small monomeric GTPase (RAB8A), Ovis aries [C5IJ83]

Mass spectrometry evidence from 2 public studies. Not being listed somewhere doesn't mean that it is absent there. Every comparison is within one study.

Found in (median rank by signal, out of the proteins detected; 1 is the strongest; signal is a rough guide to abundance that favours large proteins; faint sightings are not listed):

- liver	rank 560 of 4800 (1 study)

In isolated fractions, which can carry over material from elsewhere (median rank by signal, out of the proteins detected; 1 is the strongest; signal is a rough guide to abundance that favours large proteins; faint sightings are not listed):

- amniotic epithelial cells, culture medium	rank 220 of 2400 (1 study)
- amniotic epithelial cells, microvesicle-depleted culture medium	rank 380 of 2100 (1 study)